## Dmel\CG11961, FXNA-like protease, Drosophila melanogaster

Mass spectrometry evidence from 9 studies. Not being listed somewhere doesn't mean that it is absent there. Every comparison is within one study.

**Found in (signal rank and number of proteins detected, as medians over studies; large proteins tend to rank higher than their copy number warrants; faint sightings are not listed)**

- midgut [no. 140 of 1900 (2 studies, 120 to 160)]
- larva [no. 530 of 5100 (2 studies, 340 to 720)]
- prepupa [no. 990 of 6900 (1 study)]
- S2R+ cells [no. 1400 of 4200 (1 study)]
- male accessory gland [no. 890 of 1500 (1 study)]
- head [no. 2400 of 5800 (2 studies, 2400 to 2500)]

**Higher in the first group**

- POLγ exonuclease-deficient mtDNA mutator vs tamas wild-type control — fat body of third instar Drosophila melanogaster larvae — 2.4× (n=4)

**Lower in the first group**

- P. entomophila infection (16 h) vs uninfected — dissected guts of adult male Drosophila melanogaster — 1.6× (n=5)
- P. entomophila infection (16 h) vs uninfected — dissected guts of adult female Drosophila melanogaster — 2× (n=5)
- Fl(2)d knockdown vs lacZ control knockdown — Drosophila S2R+ cells — 1.7× (n=4)